**LOC123145116 (Bifunctional inhibitor/plant lipid transfer protein/seed storage helical domain-containing protein), Triticum aestivum**

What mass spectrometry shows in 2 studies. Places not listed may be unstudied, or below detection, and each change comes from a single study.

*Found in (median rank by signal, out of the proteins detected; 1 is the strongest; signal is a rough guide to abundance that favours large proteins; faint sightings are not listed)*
  leaf: rank 1800 of 4100 (1 study)
  root: rank 3000 of 6100 (1 study)

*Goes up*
  drought (20% PEG-6000, 8 days) vs control [leaves of hydroponically grown wheat seedlings (cultivar Leningradskaya 6)]: 1.8x (n=3)